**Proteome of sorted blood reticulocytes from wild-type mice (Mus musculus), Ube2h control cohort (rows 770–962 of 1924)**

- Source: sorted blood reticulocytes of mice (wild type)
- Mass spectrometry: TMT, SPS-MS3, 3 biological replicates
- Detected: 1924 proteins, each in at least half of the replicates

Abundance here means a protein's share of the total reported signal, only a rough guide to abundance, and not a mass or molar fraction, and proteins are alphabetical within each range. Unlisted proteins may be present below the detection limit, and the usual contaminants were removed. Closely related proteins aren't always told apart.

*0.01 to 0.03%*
- Abcb6 (ATP-binding cassette sub-family B member 6) [Q9DC29]
- Acadl (Long-chain specific acyl-CoA dehydrogenase, mitochondrial) [A0A0R4J083]
- Acadvl (Very long-chain specific acyl-CoA dehydrogenase, mitochondrial) [P50544]
- Acot13 (Acyl-coenzyme A thioesterase 13) [Q9CQR4]
- Actr1b (Beta-centractin) [Q8R5C5]
- Adam10 (Disintegrin and metalloproteinase domain-containing protein 10) [O35598]
- Adss2 (Adenylosuccinate synthetase isozyme 2) [P46664]
- Afg2a (ATPase family gene 2 protein homolog A) [Q3UMC0]
- Aifm1 (Apoptosis-inducing factor 1, mitochondrial) [Q9Z0X1]
- Alas2 (5-aminolevulinate synthase, erythroid-specific, mitochondrial) [P08680]
- Aldh18a1 (Delta-1-pyrroline-5-carboxylate synthase) [Q9Z110]
- Ank2 (Ankyrin-2) [S4R2F3]
- Anp32b (Acidic leucine-rich nuclear phosphoprotein 32 family member B) [Q9EST5]
- Anxa7 (Annexin) [A0A2C9F2D2]
- Arf5 (ADP-ribosylation factor 5) [P84084]
- Arfgef1 (Brefeldin A-inhibited guanine nucleotide-exchange protein 1) [G3X9K3]
- Arpc3 (Actin-related protein 2/3 complex subunit 3) [Q9JM76]
- Arpc5 (Actin-related protein 2/3 complex subunit 5) [Q9CPW4]
- Atp2b1 (Plasma membrane calcium-transporting ATPase 1) [G5E829]
- Atp6v0a1 (V-type proton ATPase 116 kDa subunit a 1) [Q9Z1G4]
- Bcl2l1 (Bcl-2-like protein 1) [Q64373]
- Bcl2l13 (Bcl-2-like protein 13) [P59017]
- Birc6 (Dual E2 ubiquitin-conjugating enzyme/E3 ubiquitin-protein ligase BIRC6) [O88738]
- Bola1 (BolA-like protein 1) [Q9D8S9]
- Bzw1 (Basic leucine zipper and W2 domain-containing protein 1) [A0A087WQS2]
- C1qbp (Complement component 1 Q subcomponent-binding protein, mitochondrial) [Q8R5L1]
- Capns1 (Calpain small subunit 1) [O88456]
- Ccdc43 (Coiled-coil domain-containing protein 43) [E9Q2S9]
- Ccndbp1 (Cyclin-D1-binding protein 1) [Q3TVC7]
- Ccs (Copper chaperone for superoxide dismutase) [Q9WU84]
- Cldn13 (Claudin-13) [Q9Z0S4]
- Clta (Clathrin light chain) [Q6PFA2]
- Cluh (Clustered mitochondria protein homolog) [A0A0R4J140]
- Cndp2 (Cytosolic non-specific dipeptidase) [Q9D1A2]
- Cnot3 (CCR4-NOT transcription complex subunit 3) [Q8K0V4]
- Cops7b (COP9 signalosome complex subunit 7b) [Q8BV13]
- Cops8 (COP9 signalosome complex subunit 8) [Q8VBV7]
- Cox6b1 (Cytochrome c oxidase subunit 6B1) [P56391]
- Cox6c (Cytochrome c oxidase subunit 6C) [Q9CPQ1]
- Csk (Tyrosine-protein kinase CSK) [P41241]
- Csrp3 (Cysteine and glycine-rich protein 3) [P50462]
- Cstb (Cystatin-B) [Q62426]
- Cul4b (Cullin-4B) [A2A432]
- Cul5 (Cullin-5) [G3X914]
- Decr1 (2,4-dienoyl-CoA reductase [(3E)-enoyl-CoA-producing], mitochondrial) [Q9CQ62]
- Dera (Deoxyribose-phosphate aldolase) [Q91YP3]
- Dhfr (Dihydrofolate reductase) [P00375]
- Dhx29 (ATP-dependent RNA helicase DHX29) [Q6PGC1]
- Dlat (Dihydrolipoyllysine-residue acetyltransferase component of pyruvate dehydrogenase complex, mitochondrial) [Q8BMF4]
- Dld (Dihydrolipoyl dehydrogenase, mitochondrial) [O08749]
- Dnajc13 (DnaJ heat shock protein family (Hsp40) member C13) [D4AFX7]
- Dok1 (Docking protein 1) [P97465]
- Dop1b (Protein DOP1B) [Q3UHQ6]
- Dpysl2 (Dihydropyrimidinase-related protein 2) [O08553]
- Drg2 (Developmentally-regulated GTP-binding protein 2) [Q9QXB9]
- Dut (Deoxyuridine 5'-triphosphate nucleotidohydrolase) [Q9CQ43]
- Efhd2 (EF-hand domain-containing protein D2) [Q8C845]
- Efl1 (Elongation factor-like GTPase 1) [Q8C0D5]
- Eif2b5 (Translation initiation factor eIF2B subunit epsilon) [Q8CHW4]
- Elob (Elongin-B) [P62869]
- Eno3 (Beta-enolase) [P21550]
- Enoph1 (Enolase-phosphatase E1) [Q8BGB7]
- Epb41l2 (Band 4.1-like protein 2) [O70318]
- Eps15l1 (Epidermal growth factor receptor substrate 15-like 1) [Q60902]
- Esyt1 (Extended synaptotagmin-1) [Q3U7R1]
- Exoc8 (Exocyst complex component 8) [Q6PGF7]
- Faf1 (FAS-associated factor 1) [P54731]
- Fam114a2 (Protein FAM114A2) [Q8VE88]
- Fth1 (Ferritin heavy chain) [P09528]
- Fundc2 (FUN14 domain-containing protein 2) [Q9D6K8]
- Fxr1 (RNA-binding protein FXR1) [Q61584]
- G3bp2 (Ras GTPase-activating protein-binding protein 2) [P97379]
- Gabarapl1 (Gamma-aminobutyric acid receptor-associated protein-like 1) [Q8R3R8]
- Gabarapl2 (Gamma-aminobutyric acid receptor-associated protein-like 2) [P60521]
- Gak (Cyclin-G-associated kinase) [A0A0R4J0F6]
- Gigyf2 (GRB10-interacting GYF protein 2) [Q6Y7W8]
- Glrx5 (Glutaredoxin-related protein 5, mitochondrial) [Q80Y14]
- Glul (Glutamine synthetase) [P15105]
- Gmps (GMP synthase [glutamine-hydrolyzing]) [Q3THK7]
- Gps1 (COP9 signalosome complex subunit 1) [G3UXW9]
- H2bc24 (Histone H2B) [Q8CBB6]
- H3c14 (Histone H3.2) [A0A1W2P768]
- Hmgb1 (High mobility group protein B1) [P63158]
- Hnrnpab (Heterogeneous nuclear ribonucleoprotein A/B) [Q99020]
- Hnrnpdl (Heterogeneous nuclear ribonucleoprotein D-like) [D3YTQ3]
- Hspa14 (Heat shock 70 kDa protein 14) [Q99M31]
- Ifrd2 (Interferon-related developmental regulator 2) [Q9D8U0]
- Igbp1 (Immunoglobulin-binding protein 1) [Q61249]
- Ipo4 (Importin-4) [Q8VI75]
- Iqsec1 (IQ motif and SEC7 domain-containing protein 1) [E9PUA3]
- Irf3 (Interferon regulatory factor 3) [P70671]
- Isoc1 (Isochorismatase domain-containing protein 1) [Q91V64]
- Itsn2 (Intersectin-2) [B2RR82]
- Kif15 (Kinesin-like protein KIF15) [Q6P9L6]
- Kpna3 (Importin subunit alpha-4) [O35344]
- Lancl2 (LanC-like protein 2) [Q9JJK2]
- Letm1 (Mitochondrial proton/calcium exchanger protein) [Q9Z2I0]
- Lsm14a (Protein LSM14 homolog A) [Q8K2F8]
- Map2k3 (Dual specificity mitogen-activated protein kinase kinase 3) [O09110]
- Map4k5 (Mitogen-activated protein kinase kinase kinase kinase 5) [E9PX30]
- Mapk1 (Mitogen-activated protein kinase 1) [P63085]
- Metap1 (Methionine aminopeptidase 1) [Q8BP48]
- Mgll (Monoglyceride lipase) [D3YYS6]
- Mthfd2 (Bifunctional methylenetetrahydrofolate dehydrogenase/cyclohydrolase, mitochondrial) [P18155]
- Myl6 (Myosin light polypeptide 6) [A0A1W2P7Q9]
- Naa50 (N-alpha-acetyltransferase 50) [Q6PGB6]
- Nanp (N-acylneuraminate-9-phosphatase) [Q9CPT3]
- Nans (N-acetylneuraminate-9-phosphate synthase) [Q99J77]
- Ndufs1 (NADH-ubiquinone oxidoreductase 75 kDa subunit, mitochondrial) [Q91VD9]
- Ndufs4 (NADH dehydrogenase [ubiquinone] iron-sulfur protein 4, mitochondrial) [Q9CXZ1]
- Ndufs8 (NADH dehydrogenase [ubiquinone] iron-sulfur protein 8, mitochondrial) [Q8K3J1]
- Nln (Neurolysin, mitochondrial) [Q91YP2]
- Nmt2 (Glycylpeptide N-tetradecanoyltransferase 2) [O70311]
- Nudcd2 (NudC domain-containing protein 2) [Q9CQ48]
- Nudt9 (ADP-ribose pyrophosphatase, mitochondrial) [Q8BVU5]
- Nutf2 (Nuclear transport factor 2) [P61971]
- Optn (Optineurin) [Q8K3K8]
- Otub2 (Ubiquitinyl hydrolase 1) [D3Z0Y8]
- Parp9 (Protein mono-ADP-ribosyltransferase PARP9) [Q8CAS9]
- Pcx (Pyruvate carboxylase) [E9QPD7]
- Pdcd6 (Programmed cell death protein 6) [P12815]
- Pde12 (2',5'-phosphodiesterase 12) [Q3TIU4]
- Pfdn1 (Prefoldin 1) [Q9CQF7]
- Pfdn5 (Prefoldin subunit 5) [Q9WU28]
- Pfkp (ATP-dependent 6-phosphofructokinase) [Q8C605]
- Pgm2 (Phosphopentomutase) [Q7TSV4]
- Pgm2l1 (Glucose 1,6-bisphosphate synthase) [Q8CAA7]
- Pin1 (Peptidyl-prolyl cis-trans isomerase NIMA-interacting 1) [Q9QUR7]
- Pitpna (Phosphatidylinositol transfer protein alpha isoform) [P53810]
- Pitrm1 (Presequence protease, mitochondrial) [Q8K411]
- Pla2g4c (Cytosolic phospholipase A2 gamma) [Q64GA5]
- Pnpo (Pyridoxine-5'-phosphate oxidase) [Q91XF0]
- Ppp1ca (Serine/threonine-protein phosphatase PP1-alpha catalytic subunit) [P62137]
- Ppp1r7 (Protein phosphatase 1 regulatory subunit 7) [Q3UM45]
- Prdx4 (Peroxiredoxin-4) [O08807]
- Prkag1 (5'-AMP-activated protein kinase subunit gamma-1) [O54950]
- Prkcsh (Glucosidase 2 subunit beta) [O08795]
- Prrc2a (Protein PRRC2A) [Q7TSC1]
- Psmb1 (Proteasome subunit beta type-1) [O09061]
- Psmd4 (26S proteasome non-ATPase regulatory subunit 4) [O35226]
- Ptgr2 (Prostaglandin reductase 2) [Q8VDQ1]
- Pura (Transcriptional activator protein Pur-alpha) [P42669]
- Pycard (Apoptosis-associated speck-like protein containing a CARD) [Q9EPB4]
- Pycr3 (Pyrroline-5-carboxylate reductase 3) [Q9DCC4]
- Qdpr (Dihydropteridine reductase) [Q8BVI4]
- Rab21 (Ras-related protein Rab-21) [P35282]
- Rab8a (Ras-related protein Rab-8A) [P55258]
- Rab8b (Ras-related protein Rab-8B) [P61028]
- Rac1 (Ras-related C3 botulinum toxin substrate 1) [Q3TLP8]
- Ranbp10 (Ran-binding protein 10) [A0A0R4J0G4]
- Rfk (Riboflavin kinase) [Q8CFV9]
- Rida (2-iminobutanoate/2-iminopropanoate deaminase) [P52760]
- Rnpep (Aminopeptidase B) [Q8VCT3]
- Rpl22 (Large ribosomal subunit protein eL22) [P67984]
- Rps6ka3 (Ribosomal protein S6 kinase alpha-3) [P18654]
- Scrn3 (Secernin-3) [Q3TMH2]
- Sdsl (Serine dehydratase-like) [Q8R238]
- Sec31a (Protein transport protein Sec31A) [Q3UPL0]
- Sepsecs (O-phosphoseryl-tRNA(Sec) selenium transferase) [Q6P6M7]
- Septin2 (Septin-2) [P42208]
- Sfxn1 (Sideroflexin-1) [Q99JR1]
- Sh3glb1 (Endophilin-B1) [Q9JK48]
- Sh3glb2 (Endophilin-B2) [Q8R3V5]
- Skp1 (S-phase kinase-associated protein 1) [Q9WTX5]
- Slc14a1 (Urea transporter 1) [Q8VHL0]
- Slc16a1 (Monocarboxylate transporter 1) [P53986]
- Slc16a10 (Monocarboxylate transporter 10) [Q3U9N9]
- Slc25a37 (Mitoferrin-1) [Q920G8]
- Slc40a1 (Ferroportin) [Q9JHI9]
- Slc43a3 (Equilibrative nucleobase transporter 1) [A2AVZ9]
- Slk (STE20-like serine/threonine-protein kinase) [O54988]
- Sod2 (Superoxide dismutase [Mn], mitochondrial) [P09671]
- Strap (Serine-threonine kinase receptor-associated protein) [Q9Z1Z2]
- Tbc1d15 (TBC1 domain family member 15) [Q9CXF4]
- Tbcb (Tubulin-folding cofactor B) [Q9D1E6]
- Tbcd (Tubulin-specific chaperone D) [Q8BYA0]
- Tnpo3 (Transportin-3) [Q6P2B1]
- Tsnax (Translin-associated protein X) [Q9QZE7]
- Tusc1 (Tumor suppressor candidate gene 1 protein homolog) [Q673H1]
- Tut7 (Terminal uridylyltransferase 7) [Q5BLK4]
- Ube2l3 (Ubiquitin-conjugating enzyme E2 L3) [P68037]
- Ubfd1 (Ubiquitin domain-containing protein UBFD1) [Q78JW9]
- Ubp1 (Upstream-binding protein 1) [Q811S7]
- Ubr2 (E3 ubiquitin-protein ligase UBR2) [Q6WKZ8]
- Ufc1 (Ubiquitin-fold modifier-conjugating enzyme 1) [Q9CR09]
- Usp10 (Ubiquitin carboxyl-terminal hydrolase 10) [P52479]
- Usp4 (Ubiquitin carboxyl-terminal hydrolase 4) [P35123]
- Vac14 (Protein VAC14 homolog) [Q80WQ2]
- Vcpip1 (Deubiquitinating protein VCPIP1) [Q8CDG3]
- Vps35 (Vacuolar protein sorting-associated protein 35) [Q9EQH3]
- Wipi2 (WD repeat domain phosphoinositide-interacting protein 2) [Q80W47]
- Xpo4 (Exportin-4) [A0A0R4J254]
- Zc3hav1 (Zinc finger CCCH-type antiviral protein 1) [D3Z5I1]